# Dmel\CG1246 – RE02644p in Drosophila melanogaster

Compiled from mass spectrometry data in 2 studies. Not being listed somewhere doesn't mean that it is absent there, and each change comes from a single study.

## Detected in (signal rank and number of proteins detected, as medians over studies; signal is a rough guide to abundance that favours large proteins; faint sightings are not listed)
  prepupa [rank 4100 of 6900 (1 study)]

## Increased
  P. entomophila infection (6 h) vs uninfected, in dissected guts of adult male Drosophila melanogaster: 3.5× (n=5)
  P. entomophila infection (16 h) vs uninfected, in dissected guts of adult male Drosophila melanogaster: 5.7× (n=5)
  P. entomophila infection (16 h) vs uninfected, in dissected guts of adult female Drosophila melanogaster: 5.7× (n=5)